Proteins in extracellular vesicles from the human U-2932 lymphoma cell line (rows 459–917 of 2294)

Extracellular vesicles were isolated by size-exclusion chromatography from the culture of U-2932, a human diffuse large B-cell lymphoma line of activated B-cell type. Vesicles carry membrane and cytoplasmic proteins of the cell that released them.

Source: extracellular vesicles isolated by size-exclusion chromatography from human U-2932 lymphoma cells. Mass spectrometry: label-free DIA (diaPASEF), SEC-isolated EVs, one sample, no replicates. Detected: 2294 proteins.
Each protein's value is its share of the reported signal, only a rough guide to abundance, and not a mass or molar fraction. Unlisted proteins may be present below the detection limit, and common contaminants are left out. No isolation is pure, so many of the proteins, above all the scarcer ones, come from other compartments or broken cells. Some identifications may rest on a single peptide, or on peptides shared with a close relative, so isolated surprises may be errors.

| gene name | share (ppm) |
| --- | --- |
| PAFAH1B1 | 360 |
| EIF4E | 360 |
| HAS1 | 350 |
| ATXN10 | 350 |
| HDGF | 350 |
| PTGR2 | 350 |
| SNRPA1 | 350 |
| CIB1 | 350 |
| PA2G4 | 350 |
| SDCBP | 350 |
| UVRAG | 340 |
| TOP1 | 340 |
| RPS8 | 340 |
| ALDH16A1 | 340 |
| ENPP4 | 340 |
| RAD23B | 340 |
| DIP2B | 340 |
| RACK1 | 340 |
| UBR4 | 340 |
| AP2A2 | 340 |
| RPS5 | 340 |
| HNRNPH1 | 330 |
| ITGA3 | 330 |
| ARPC1B | 330 |
| HSPA5 | 330 |
| PFDN1 | 330 |
| ZBTB8OS | 330 |
| PDLIM3 | 330 |
| YWHAQ | 330 |
| GYS1 | 330 |
| PRDX4 | 330 |
| ATG3 | 320 |
| CSNK1G1 | 320 |
| SH3BGRL | 320 |
| PPP2R1A | 320 |
| MVD | 320 |
| ARCN1 | 320 |
| ARHGEF7 | 320 |
| RFTN1 | 320 |
| SNRNP200 | 320 |
| HSPB1 | 320 |
| EIF3B | 320 |
| CSNK2B | 310 |
| AFM | 310 |
| SLC2A1 | 310 |
| DDX17 | 310 |
| UBA5 | 310 |
| PPP5C | 310 |
| TBC1D1 | 310 |
| SLC5A3 | 310 |
| RAB27A | 310 |
| PFKM | 310 |
| DPYS | 310 |
| CDK5 | 310 |
| XPNPEP1 | 310 |
| ARF5 | 310 |
| TARDBP | 310 |
| DAAM1 | 310 |
| FYN | 310 |
| RABGGTB | 300 |
| EIF3K | 300 |
| CTNNA1 | 300 |
| PSMD3 | 300 |
| RPL17 | 300 |
| TARS1 | 300 |
| LAMTOR1 | 300 |
| CCT6A | 300 |
| FARSB | 300 |
| CNDP2 | 300 |
| CD63 | 300 |
| CTH | 300 |
| ADRM1 | 290 |
| FAS | 290 |
| NAE1 | 290 |
| LSM8 | 290 |
| UPF1 | 290 |
| PDCD4 | 290 |
| ALCAM | 290 |
| FLNB | 290 |
| PDPK1/PDPK2P | 290 |
| BAG2 | 290 |
| DMD | 290 |
| TM9SF2 | 280 |
| ATP6V1E1 | 280 |
| NAA15 | 280 |
| STK26 | 280 |
| TSNAX | 280 |
| VDAC1 | 280 |
| TAOK1 | 280 |
| EIF4A3 | 280 |
| PTK7 | 280 |
| ATP1A3 | 280 |
| CD69 | 280 |
| RARS1 | 280 |
| ARHGAP30 | 280 |
| GSPT1 | 280 |
| PSMA4 | 280 |
| RPL7 | 280 |
| ITGAL | 270 |
| ASS1 | 270 |
| ENOPH1 | 270 |
| CARHSP1 | 270 |
| AK2 | 270 |
| MYDGF | 270 |
| NCL | 270 |
| AGO2 | 270 |
| PSME3 | 270 |
| CPNE1 | 270 |
| LRIG1 | 270 |
| GART | 270 |
| PSMB9 | 270 |
| LDHB | 270 |
| GPS1 | 270 |
| PLSCR3 | 270 |
| GFUS | 270 |
| RASAL3 | 270 |
| RPL15 | 270 |
| PRP4K | 260 |
| IDH1 | 260 |
| SAE1 | 260 |
| VPS35 | 260 |
| IGF2BP1 | 260 |
| MOB1B/MOB1A | 260 |
| LARS1 | 260 |
| AP2A1 | 260 |
| MACROH2A1 | 260 |
| SMPD1 | 260 |
| CD47 | 250 |
| GSS | 250 |
| PRMT1 | 250 |
| PSME1 | 250 |
| THOC2 | 250 |
| TXN | 250 |
| SRGAP2B | 250 |
| PSPH | 250 |
| PCYT2 | 250 |
| DNAJC9 | 250 |
| NF2 | 250 |
| JAK1 | 250 |
| DBNL | 250 |
| RELN | 250 |
| RDX | 250 |
| WDR26 | 250 |
| ARPC5 | 250 |
| ENAH | 250 |
| VTA1 | 250 |
| NOSTRIN | 250 |
| SNX1 | 250 |
| VAMP2 | 250 |
| RPL18A | 240 |
| BLMH | 240 |
| RABL6 | 240 |
| ACTL6A | 240 |
| HMGCS1 | 240 |
| VARS1 | 240 |
| MAGOHB | 240 |
| PSMA7 | 240 |
| COPS4 | 240 |
| PPIA | 240 |
| TOP2A | 240 |
| SF1 | 240 |
| TXLNA | 240 |
| PRPF4 | 240 |
| ATP6V1A | 240 |
| IMPDH2 | 240 |
| IQSEC1 | 240 |
| PTPN1 | 240 |
| USP5 | 240 |
| TPRG1L | 240 |
| TNIP1 | 230 |
| TXNDC5 | 230 |
| CANX | 230 |
| CYB5R2 | 230 |
| ANKRD13A | 230 |
| SORL1 | 230 |
| PABPN1 | 230 |
| LSM2 | 230 |
| IGSF8 | 230 |
| GLMN | 230 |
| COL4A1 | 230 |
| GCN1 | 230 |
| CALCOCO2 | 230 |
| MVP | 230 |
| BLK | 230 |
| DBI | 230 |
| PRKACA | 230 |
| H2AZ1/H2AZ2 | 230 |
| HNRNPA3 | 230 |
| PCBP1 | 230 |
| PAPOLA | 230 |
| ELP1 | 230 |
| FKBP15 | 230 |
| SMPDL3B | 230 |
| TEC | 220 |
| ADAM10 | 220 |
| P4HB | 220 |
| ICOSLG | 220 |
| RPL32 | 220 |
| CHMP4B | 220 |
| ZC3HAV1 | 220 |
| MDH2 | 220 |
| HS2ST1 | 220 |
| PSMC2 | 220 |
| GANAB | 220 |
| IL6ST | 220 |
| TRA2A | 220 |
| AIDA | 220 |
| UBE2N | 220 |
| RHOA | 220 |
| TPD52 | 220 |
| LAMTOR2 | 220 |
| DHX36 | 220 |
| SNAP23 | 220 |
| AP1S2 | 220 |
| CCNY | 220 |
| ECE1 | 220 |
| RABGAP1L | 220 |
| EIF2A | 220 |
| STIP1 | 220 |
| XRCC5 | 220 |
| RPL9 | 220 |
| HNRNPR | 210 |
| SEPTIN2 | 210 |
| TRIM28 | 210 |
| DSG2 | 210 |
| FBXO7 | 210 |
| CNPY2 | 210 |
| TWF2 | 210 |
| COPB1 | 210 |
| COPE | 210 |
| CTNNB1 | 210 |
| CDK6 | 210 |
| THG1L | 210 |
| FLNA | 210 |
| SMC2 | 210 |
| BANF1 | 210 |
| SRRT | 210 |
| MYCBP | 210 |
| LYPLA1 | 210 |
| SYNCRIP | 210 |
| EIF5 | 210 |
| EEF1D | 210 |
| SEC11C | 210 |
| COPS5 | 210 |
| ARPC2 | 210 |
| CAPZA2 | 210 |
| MCM3 | 210 |
| H2AC4/H2AC25/H2AC6 | 210 |
| MAP4 | 210 |
| FNBP1 | 210 |
| STK4 | 210 |
| SNX6 | 200 |
| FUBP1 | 200 |
| APMAP | 200 |
| LSAMP | 200 |
| SCARB1 | 200 |
| RIPOR2 | 200 |
| NADSYN1 | 200 |
| TBC1D15 | 200 |
| SF3B1 | 200 |
| ALPL | 200 |
| IDI1 | 200 |
| GOT1 | 200 |
| AMY1B/AMY1C/AMY1A | 200 |
| RPS15A | 200 |
| MTPN | 200 |
| PI4KA | 200 |
| TNPO3 | 200 |
| RPN1 | 200 |
| PEPD | 200 |
| MPI | 200 |
| PTPRJ | 200 |
| RAB10 | 200 |
| MIF | 200 |
| GMPPA | 200 |
| ITGB2 | 200 |
| SYPL1 | 200 |
| AGFG1 | 200 |
| PGM1 | 200 |
| RPA3 | 200 |
| ARHGEF1 | 190 |
| SLC4A2 | 190 |
| GIT2 | 190 |
| EIF2B5 | 190 |
| TXNDC17 | 190 |
| PPP2R2A | 190 |
| EIF3H | 190 |
| KIF23 | 190 |
| PRKCA | 190 |
| HSPA4L | 190 |
| COPS2 | 190 |
| CCT7 | 190 |
| GSPT2 | 190 |
| CMTM6 | 190 |
| ITGB3 | 190 |
| HINT1 | 190 |
| PTPN11 | 190 |
| PFDN4 | 190 |
| PSMD13 | 190 |
| PYGL | 190 |
| HNRNPD | 190 |
| PLIN3 | 190 |
| IQGAP2 | 190 |
| PERP | 190 |
| HLA-DPB1 | 190 |
| RPS18 | 190 |
| IL36G | 190 |
| PSMC3 | 190 |
| FIBP | 180 |
| MCM6 | 180 |
| CTSB | 180 |
| SLC35F2 | 180 |
| HLA-DOB | 180 |
| RAP2A | 180 |
| TNPO1 | 180 |
| DRG1 | 180 |
| COPA | 180 |
| RPL6 | 180 |
| PITPNB | 180 |
| WDR82 | 180 |
| MAPK1 | 180 |
| PARG | 180 |
| MTCL3 | 180 |
| TRAPPC6A | 180 |
| ABCC1 | 180 |
| IDE | 180 |
| SLC6A6 | 180 |
| IPO5 | 180 |
| COMT | 180 |
| APRT | 180 |
| ERP44 | 180 |
| ALOXE3 | 180 |
| PKN1 | 180 |
| TSPAN9 | 180 |
| ITPA | 180 |
| PSMF1 | 180 |
| ST6GAL1 | 180 |
| RPL3 | 180 |
| H3-3A | 180 |
| G3BP1 | 180 |
| RNPEP | 170 |
| ALAD | 170 |
| BTF3 | 170 |
| PDIA3 | 170 |
| GNPDA2 | 170 |
| MGLL | 170 |
| RASAL1 | 170 |
| FLII | 170 |
| TUBG1/TUBG2 | 170 |
| APOD | 170 |
| RPS3A | 170 |
| EIF4H | 170 |
| DOCK8 | 170 |
| TMCO1 | 170 |
| RRM1 | 170 |
| FAM98A | 170 |
| RIC8A | 170 |
| ATP10D | 170 |
| NASP | 170 |
| PSAT1 | 170 |
| TAF15 | 170 |
| HSD17B12 | 170 |
| ABCF1 | 170 |
| RPL37A | 170 |
| GGPS1 | 170 |
| LDAH | 170 |
| NCALD | 170 |
| ACAN | 170 |
| RAB2B | 170 |
| CTPS2 | 170 |
| PAPSS1 | 170 |
| USO1 | 170 |
| PTPRG | 170 |
| RELA | 170 |
| GRK2 | 170 |
| ICAM1 | 170 |
| LSS | 170 |
| CEP55 | 170 |
| WASF2 | 170 |
| HMGB1 | 160 |
| CSNK1A1 | 160 |
| CASP8 | 160 |
| VCAN | 160 |
| TFG | 160 |
| RALGPS2 | 160 |
| BUB3 | 160 |
| FAP | 160 |
| OSTF1 | 160 |
| STX11 | 160 |
| GSDMA | 160 |
| ARHGDIA | 160 |
| ARG1 | 160 |
| CSNK1G2 | 160 |
| MARS1 | 160 |
| FAF1 | 160 |
| HTT | 160 |
| TPR | 160 |
| MAP4K4 | 160 |
| ZDHHC5 | 160 |
| CKS1B | 160 |
| ATP2B1 | 160 |
| IRGQ | 160 |
| SRGAP2 | 160 |
| COMMD3 | 160 |
| PPME1 | 160 |
| TM9SF4 | 160 |
| PPP6C | 160 |
| UBA6 | 160 |
| NRBP1 | 160 |
| CORO1B | 160 |
| KRT19 | 160 |
| CTPS1 | 160 |
| CDK1 | 160 |
| ITGB1 | 160 |
| CA2 | 160 |
| QSOX1 | 160 |
| SYK | 150 |
| KLC2 | 150 |
| DDX1 | 150 |
| LPXN | 150 |
| MDH1 | 150 |
| EEF1E1 | 150 |
| RAP1GDS1 | 150 |
| PSMG1 | 150 |
| IARS1 | 150 |
| CPOX | 150 |
| MAGOH | 150 |
| EIF4E2 | 150 |
| AP2S1 | 150 |
| RNF123 | 150 |
| GID8 | 150 |
| EPB41L5 | 150 |
| EIF2S3 | 150 |
| RPS13 | 150 |
| ATP6V1D | 150 |
| MET | 150 |
| MPST | 150 |
| EPB41L2 | 150 |
| PRIM1 | 150 |
| ILK | 150 |
| PPM1B | 150 |
| RAB21 | 150 |
| SKIC2 | 150 |
| CUL3 | 150 |
| SEH1L | 150 |
| THBS3 | 150 |
| SEC22B | 150 |
| DDX18 | 150 |
| MAP2K2 | 150 |
| LGALSL | 150 |
| AKT2 | 150 |
| ABR | 150 |
| GSTM2 | 150 |
| MCM4 | 150 |
| DDX3X | 150 |
| UAP1 | 140 |
| GAB1 | 140 |
| CUTA | 140 |
| SF3A1 | 140 |